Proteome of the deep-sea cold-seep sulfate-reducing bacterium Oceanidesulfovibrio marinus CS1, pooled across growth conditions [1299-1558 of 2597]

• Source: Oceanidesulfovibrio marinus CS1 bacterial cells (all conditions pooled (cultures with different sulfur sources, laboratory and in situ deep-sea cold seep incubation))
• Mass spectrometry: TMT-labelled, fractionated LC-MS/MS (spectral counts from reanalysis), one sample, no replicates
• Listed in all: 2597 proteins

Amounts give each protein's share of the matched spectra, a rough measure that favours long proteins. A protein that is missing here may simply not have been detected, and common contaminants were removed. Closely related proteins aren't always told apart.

1299. E8L03_02595 – DUF2066 domain-containing protein: 0.021%
1300. DQK91_04150 – Slipin family protein: 0.021%
1301. DQK91_04255 – Pyridoxal phosphate homeostasis protein: 0.021%
1302. DQK91_12495 – Phosphate regulon transcriptional regulatory protein PhoB: 0.021%
1303. metW – Methionine biosynthesis protein MetW: 0.021%
1304. DQK91_01855 – Peptidase M48: 0.021%
1305. dnaX – DNA polymerase III subunit gamma/tau: 0.021%
1306. E8L03_05285 – Flavodoxin family protein: 0.021%
1307. rsmH – Ribosomal RNA small subunit methyltransferase H: 0.021%
1308. gabT – 4-aminobutyrate--2-oxoglutarate transaminase: 0.021%
1309. DQK91_02050 – CoA-binding protein: 0.021%
1310. DQK91_12630 – Diguanylate phosphodiesterase: 0.021%
1311. DQK91_10215 – HD domain-containing protein: 0.021%
1312. DQK91_00645 – Formylglycine-generating enzyme family protein: 0.021%
1313. DQK91_01730 – Chromosome partitioning protein ParA: 0.021%
1314. E8L03_12980 – Phosphomannomutase: 0.021%
1315. DQK91_05245 – Asp/Glu/hydantoin racemase: 0.021%
1316. DQK91_03760 – Histone-lysine N-methyltransferase: 0.021%
1317. DQK91_06505 – Glycosyltransferase family 2 protein: 0.021%
1318. DQK91_15280 – C4-dicarboxylate ABC transporter substrate-binding protein: 0.021%
1319. mnmA – tRNA-specific 2-thiouridylase MnmA: 0.021%
1320. E8L03_08835 – SPOR domain-containing protein: 0.021%
1321. E8L03_11255 – Aldehyde ferredoxin oxidoreductase: 0.021%
1322. E8L03_17480 – Efflux RND transporter periplasmic adaptor subunit: 0.021%
1323. E8L03_14640 – SAM-dependent chlorinase/fluorinase: 0.021%
1324. E8L03_19950 – peptidoglycan lytic exotransglycosylase: 0.021%
1325. E8L03_19590 – Response regulator transcription factor: 0.021%
1326. DQK91_17570 – Peptide ABC transporter ATP-binding protein: 0.021%
1327. DQK91_16345 – Nodulation protein B: 0.021%
1328. E8L03_04990 – histidine kinase: 0.021%
1329. E8L03_10495 – DUF2254 domain-containing protein: 0.021%
1330. DQK91_04875 – Response regulator: 0.021%
1331. DQK91_12830 – UspA domain-containing protein: 0.021%
1332. mqnE – Aminodeoxyfutalosine synthase: 0.021%
1333. E8L03_04280 – DUF4115 domain-containing protein: 0.021%
1334. rpsL – Small ribosomal subunit protein uS12: 0.021%
1335. DQK91_17125 – Hemerythrin-like domain-containing protein: 0.021%
1336. DQK91_19540 – ABC transporter ATP-binding protein: 0.021%
1337. E8L03_01240 – Methyltransferase domain-containing protein: 0.021%
1338. DQK91_19535 – ABC transporter ATP-binding protein: 0.021%
1339. DQK91_17605 – LysR family transcriptional regulator: 0.021%
1340. gpmA – 2,3-bisphosphoglycerate-dependent phosphoglycerate mutase: 0.021%
1341. E8L03_12690 – HTH-type transcriptional regulatory protein TyrR: 0.021%
1342. DQK91_05070 – Uncharacterized protein: 0.021%
1343. hisC – Histidinol-phosphate aminotransferase: 0.021%
1344. DQK91_07735 – Glutamine--scyllo-inositol aminotransferase: 0.021%
1345. rplV – Large ribosomal subunit protein uL22: 0.021%
1346. E8L03_12815 – Ribonucleoside triphosphate reductase: 0.021%
1347. E8L03_04730 – Glycosyltransferase family 2 protein: 0.021%
1348. E8L03_04555 – Peptidase M48 domain-containing protein: 0.021%
1349. DQK91_11620 – 6-phosphofructokinase: 0.021%
1350. E8L03_03240 – DUF2088 domain-containing protein: 0.021%
1351. E8L03_18175 – Tetratricopeptide repeat protein: 0.021%
1352. E8L03_07685 – TIGR03960 family B12-binding radical SAM protein: 0.021%
1353. DQK91_16935 – TrkA family potassium uptake protein: 0.021%
1354. E8L03_06635 – Riboflavin synthase: 0.021%
1355. E8L03_19150 – Autotransporter domain-containing protein: 0.021%
1356. E8L03_01555 – Flavocytochrome c: 0.021%
1357. DQK91_11995 – SLH domain-containing protein: 0.021%
1358. E8L03_05580 – Aminotransferase class V-fold PLP-dependent enzyme: 0.021%
1359. E8L03_02995 – Glycosyltransferase: 0.021%
1360. E8L03_15825 – histidine kinase: 0.021%
1361. E8L03_06665 – DNA polymerase III subunit delta: 0.021%
1362. E8L03_01945 – SDR family oxidoreductase: 0.021%
1363. E8L03_05620 – LysR family transcriptional regulator: 0.021%
1364. rpmE – Large ribosomal subunit protein bL31: 0.021%
1365. DQK91_06580 – Core domain-containing protein: 0.021%
1366. E8L03_11720 – ABC transporter substrate-binding protein: 0.021%
1367. E8L03_20195 – O-antigen ligase family protein: 0.021%
1368. E8L03_18565 – Efflux RND transporter periplasmic adaptor subunit: 0.021%
1369. E8L03_10560 – histidine kinase: 0.021%
1370. tilS – tRNA(Ile)-lysidine synthase: 0.021%
1371. DQK91_01710 – Diguanylate phosphodiesterase: 0.021%
1372. DQK91_06910 – Iron-sulfur cluster carrier protein: 0.021%
1373. DQK91_13740 – Schlafen AlbA-2 domain-containing protein: 0.021%
1374. DQK91_14385 – histidine kinase: 0.021%
1375. DQK91_12925 – HDOD domain-containing protein: 0.021%
1376. cmk – Cytidylate kinase: 0.021%
1377. E8L03_09400 – RelA/SpoT domain-containing protein: 0.021%
1378. DQK91_09425 – histidine kinase: 0.021%
1379. E8L03_18220 – FtsX-like permease family protein: 0.021%
1380. E8L03_13055 – Phenylacetate--CoA ligase family protein: 0.021%
1381. fabZ – 3-hydroxyacyl-[acyl-carrier-protein] dehydratase FabZ: 0.021%
1382. E8L03_10310 – Cobalamin biosynthesis protein CbiG: 0.021%
1383. E8L03_02415 – Copper resistance system multicopper oxidase: 0.021%
1384. codA – Cytosine deaminase: 0.021%
1385. cobI – Precorrin-2 C(20)-methyltransferase: 0.021%
1386. DQK91_04135 – ParA family protein: 0.019%
1387. phoU – Phosphate-specific transport system accessory protein PhoU: 0.019%
1388. DQK91_15095 – Putative heavy-metal chelation domain-containing protein: 0.019%
1389. DQK91_07885 – Cyclic nucleotide-binding domain-containing protein: 0.019%
1390. DQK91_03720 – DUF2333 domain-containing protein: 0.019%
1391. ribD – Riboflavin biosynthesis protein RibD: 0.019%
1392. nusB – Transcription antitermination protein NusB: 0.019%
1393. DQK91_18560 – AcrB/AcrD/AcrF family protein: 0.019%
1394. E8L03_03605 – histidine kinase: 0.019%
1395. DQK91_13425 – HAMP domain-containing protein: 0.019%
1396. DQK91_15985 – LysR family transcriptional regulator: 0.019%
1397. DQK91_14990 – Zinc finger/thioredoxin putative domain-containing protein: 0.019%
1398. DQK91_15270 – IclR family transcriptional regulator: 0.019%
1399. DQK91_09895 – Chemotaxis protein CheV: 0.019%
1400. DQK91_13640 – Solute-binding protein family 3/N-terminal domain-containing protein: 0.019%
1401. DQK91_10850 – Formate dehydrogenase accessory protein FdhE: 0.019%
1402. DQK91_05100 – D,D-heptose 1,7-bisphosphate phosphatase: 0.019%
1403. DQK91_00415 – Iron-regulated protein: 0.019%
1404. rex – Redox-sensing transcriptional repressor Rex: 0.019%
1405. murB – UDP-N-acetylenolpyruvoylglucosamine reductase: 0.019%
1406. dxr – 1-deoxy-D-xylulose 5-phosphate reductoisomerase: 0.019%
1407. DQK91_04180 – (Fe-S)-binding protein: 0.019%
1408. E8L03_11910 – Phenylacetate--CoA ligase family protein: 0.019%
1409. murG – UDP-N-acetylglucosamine--N-acetylmuramyl-(pentapeptide) pyrophosphoryl-undecaprenol N-acetylglucosamine transferase: 0.019%
1410. DQK91_05165 – N-acyl homoserine lactonase family protein: 0.019%
1411. DQK91_08365 – Methyltransferase domain-containing protein: 0.019%
1412. mlaD – Outer membrane lipid asymmetry maintenance protein MlaD: 0.019%
1413. E8L03_12445 – Polysaccharide biosynthesis protein: 0.019%
1414. E8L03_16895 – DUF853 family protein: 0.019%
1415. E8L03_08310 – Phosphomannomutase/phosphoglucomutase: 0.019%
1416. E8L03_00210 – Trk system potassium uptake protein TrkA: 0.019%
1417. DQK91_14300 – histidine kinase: 0.019%
1418. E8L03_09210 – Uncharacterized protein: 0.019%
1419. E8L03_15040 – DUF1566 domain-containing protein: 0.019%
1420. atpD – ATP synthase subunit beta: 0.019%
1421. DQK91_11475 – Uracil permease: 0.019%
1422. DQK91_01665 – Uncharacterized protein: 0.019%
1423. E8L03_04380 – GatB/YqeY domain-containing protein: 0.019%
1424. E8L03_06390 – 4Fe-4S dicluster domain-containing protein: 0.019%
1425. E8L03_17500 – Bifunctional oligoribonuclease/PAP phosphatase NrnA: 0.019%
1426. E8L03_14880 – Isomerase: 0.019%
1427. E8L03_03255 – LarA-like N-terminal domain-containing protein: 0.019%
1428. E8L03_09125 – Tetratricopeptide repeat protein: 0.019%
1429. E8L03_08455 – histidine kinase: 0.019%
1430. radA – DNA repair protein RadA: 0.019%
1431. E8L03_18010 – FAD-dependent oxidoreductase: 0.019%
1432. DQK91_14050 – Cytochrome C552: 0.019%
1433. DQK91_04885 – LysR family transcriptional regulator: 0.019%
1434. E8L03_07500 – FAD-binding protein: 0.019%
1435. DQK91_01025 – Ferredoxin: 0.019%
1436. bioA – Multifunctional fusion protein: 0.019%
1437. DQK91_19245 – Pyridine nucleotide-disulfide oxidoreductase: 0.019%
1438. E8L03_02115 – Hydroxylamine oxidase: 0.019%
1439. DQK91_01310 – ABC transporter substrate-binding protein: 0.019%
1440. DQK91_11685 – CoA-disulfide reductase: 0.019%
1441. thiE – Thiamine-phosphate synthase: 0.019%
1442. DQK91_15775 – Uncharacterized protein: 0.019%
1443. DQK91_16130 – Right handed beta helix domain-containing protein: 0.019%
1444. livF – ABC transporter ATP-binding protein: 0.019%
1445. DQK91_01590 – ABC transporter ATP-binding protein: 0.019%
1446. E8L03_11145 – Hydroxyacid dehydrogenase: 0.019%
1447. E8L03_04030 – non-specific serine/threonine protein kinase: 0.019%
1448. DQK91_04280 – histidine kinase: 0.019%
1449. rpsR – Small ribosomal subunit protein bS18: 0.019%
1450. DQK91_07500 – SAM-dependent methyltransferase: 0.019%
1451. DQK91_04005 – Envelope stress response membrane protein PspC: 0.019%
1452. pyrD – Dihydroorotate dehydrogenase: 0.019%
1453. DQK91_14550 – Molybdopterin molybdenumtransferase: 0.019%
1454. E8L03_13625 – DNA polymerase III subunit delta: 0.019%
1455. E8L03_13000 – Glycosyltransferase family 4 protein: 0.019%
1456. E8L03_08985 – Hydroxyacid dehydrogenase: 0.019%
1457. E8L03_06210 – HprK-related kinase B: 0.019%
1458. E8L03_08690 – Heavy-metal-associated domain-containing protein: 0.019%
1459. E8L03_01745 – Amino acid ABC transporter substrate-binding protein: 0.019%
1460. E8L03_11110 – Ornithine cyclodeaminase: 0.019%
1461. gatC – Aspartyl/glutamyl-tRNA(Asn/Gln) amidotransferase subunit C: 0.019%
1462. E8L03_06140 – Divergent polysaccharide deacetylase family protein: 0.019%
1463. doeA – Ectoine hydrolase DoeA: 0.019%
1464. E8L03_19115 – Uncharacterized protein: 0.019%
1465. cheB – Protein-glutamate methylesterase/protein-glutamine glutaminase: 0.019%
1466. DQK91_19180 – MinD/ParA family protein: 0.019%
1467. cas5c – pre-crRNA processing endonuclease: 0.019%
1468. apt – Adenine phosphoribosyltransferase: 0.019%
1469. DQK91_10965 – DUF169 domain-containing protein: 0.019%
1470. nadK – NAD kinase: 0.019%
1471. E8L03_16540 – MBL fold metallo-hydrolase: 0.019%
1472. E8L03_09175 – Tetratricopeptide repeat protein: 0.019%
1473. DQK91_11505 – HD family phosphohydrolase: 0.019%
1474. E8L03_08225 – (2Fe-2S)-binding protein: 0.019%
1475. E8L03_10145 – Sulfotransferase family protein: 0.019%
1476. DQK91_07955 – ABC transporter ATP-binding protein: 0.019%
1477. DQK91_09485 – Serine/threonine-protein phosphatase: 0.019%
1478. thi4 – Thiamine thiazole synthase: 0.019%
1479. nth – Endonuclease III: 0.019%
1480. DQK91_13615 – Calcium-binding protein: 0.019%
1481. E8L03_08330 – CocE/NonD family hydrolase: 0.019%
1482. E8L03_02330 – Sorbosone dehydrogenase family protein: 0.019%
1483. DQK91_05230 – LacI family transcriptional regulator: 0.019%
1484. DQK91_00845 – Histidinol-phosphatase: 0.019%
1485. DQK91_00285 – Yip1 domain-containing protein: 0.019%
1486. amrB – AmmeMemoRadiSam system protein B: 0.019%
1487. DQK91_20820 – HlyC/CorC family transporter: 0.019%
1488. DQK91_20105 – Uncharacterized protein: 0.019%
1489. DQK91_17455 – Metal ABC transporter ATP-binding protein: 0.019%
1490. DQK91_16865 – ABC transporter permease: 0.019%
1491. DQK91_14390 – Response regulator: 0.019%
1492. DQK91_19640 – Homocysteine S-methyltransferase family protein: 0.019%
1493. E8L03_16570 – histidine kinase: 0.019%
1494. E8L03_08415 – DUF615 domain-containing protein: 0.019%
1495. E8L03_01280 – NAD-dependent epimerase/dehydratase family protein: 0.019%
1496. E8L03_16885 – Alkyl hydroperoxide reductase C: 0.019%
1497. DQK91_10885 – Formate dehydrogenase: 0.019%
1498. E8L03_18075 – Flagellar hook protein FlgE: 0.019%
1499. E8L03_05130 – Iron-containing alcohol dehydrogenase: 0.019%
1500. E8L03_16585 – Uncharacterized protein: 0.019%
1501. DQK91_17140 – Quinone oxidoreductase: 0.019%
1502. E8L03_15610 – ABC transporter substrate-binding protein: 0.019%
1503. DQK91_13270 – Motility protein A: 0.017%
1504. DQK91_14995 – MBL fold metallo-hydrolase: 0.017%
1505. lipA – Lipoyl synthase: 0.017%
1506. E8L03_11535 – Amidohydrolase-related domain-containing protein: 0.017%
1507. E8L03_20175 – Beta-barrel porin 2: 0.017%
1508. DQK91_09455 – TonB family protein: 0.017%
1509. DQK91_18470 – Uncharacterized protein: 0.017%
1510. DQK91_14535 – histidine kinase: 0.017%
1511. DQK91_13965 – FUSC family protein: 0.017%
1512. DQK91_12815 – Cation-transporting P-type ATPase: 0.017%
1513. DQK91_11300 – ABC transporter ATP-binding protein: 0.017%
1514. DQK91_05525 – S-adenosylhomocysteine deaminase: 0.017%
1515. DQK91_06710 – Peptidyl-prolyl cis-trans isomerase: 0.017%
1516. DQK91_02075 – Flagellar hook-length control protein-like C-terminal domain-containing protein: 0.017%
1517. E8L03_05335 – Uncharacterized protein: 0.017%
1518. E8L03_16735 – Uncharacterized protein: 0.017%
1519. atpF – ATP synthase subunit b: 0.017%
1520. leuD – 3-isopropylmalate dehydratase small subunit: 0.017%
1521. E8L03_01055 – Antibiotic biosynthesis monooxygenase: 0.017%
1522. E8L03_14525 – Uncharacterized protein: 0.017%
1523. DQK91_13210 – ABC transporter permease: 0.017%
1524. E8L03_00595 – Polysaccharide deacetylase: 0.017%
1525. DQK91_02085 – Uncharacterized protein: 0.017%
1526. DQK91_09410 – Bifunctional nuclease family protein: 0.017%
1527. E8L03_13900 – Glycosyltransferase family 9 protein: 0.017%
1528. E8L03_11305 – FdhD protein: 0.017%
1529. E8L03_01320 – Glycosyltransferase family 1 protein: 0.017%
1530. E8L03_02325 – (Fe-S)-binding protein: 0.017%
1531. DQK91_03240 – Uncharacterized protein: 0.017%
1532. DQK91_13805 – HDOD domain-containing protein: 0.017%
1533. DQK91_19695 – RNA polymerase sigma factor: 0.017%
1534. E8L03_19925 – Peptidase M48 Ste24p: 0.017%
1535. DQK91_19305 – histidine kinase: 0.017%
1536. DQK91_17830 – Probable membrane transporter protein: 0.017%
1537. DQK91_11655 – Inner membrane protein: 0.017%
1538. E8L03_12210 – Sigma-54-dependent Fis family transcriptional regulator: 0.017%
1539. DQK91_13535 – Hsp20/alpha crystallin family protein: 0.017%
1540. DQK91_19690 – Flagellar synthesis regulator FleN: 0.017%
1541. DQK91_06355 – Ribosomal RNA small subunit methyltransferase E: 0.017%
1542. DQK91_17785 – Rhodanese-like domain-containing protein: 0.017%
1543. rplT – Large ribosomal subunit protein bL20: 0.017%
1544. E8L03_07880 – DUF1566 domain-containing protein: 0.017%
1545. DQK91_17200 – Uncharacterized protein: 0.017%
1546. E8L03_00555 – Uncharacterized protein: 0.017%
1547. folK – 2-amino-4-hydroxy-6-hydroxymethyldihydropteridine pyrophosphokinase: 0.017%
1548. E8L03_14150 – DEAD/DEAH box helicase: 0.017%
1549. E8L03_20660 – VWA domain-containing protein: 0.017%
1550. E8L03_01190 – Glycosyltransferase: 0.017%
1551. DQK91_20505 – Tripartite tricarboxylate transporter substrate binding protein: 0.017%
1552. DQK91_09775 – AcrB/AcrD/AcrF family protein: 0.017%
1553. E8L03_04965 – PLD phosphodiesterase domain-containing protein: 0.017%
1554. carA – Carbamoyl phosphate synthase small chain: 0.017%
1555. DQK91_08490 – Aminotransferase class V-fold PLP-dependent enzyme: 0.017%
1556. fabF – 3-oxoacyl-[acyl-carrier-protein] synthase 2: 0.017%
1557. rsmD – 16S rRNA (Guanine(966)-N(2))-methyltransferase RsmD: 0.017%
1558. E8L03_07125 – Heterodisulfide reductase subunit C: 0.017%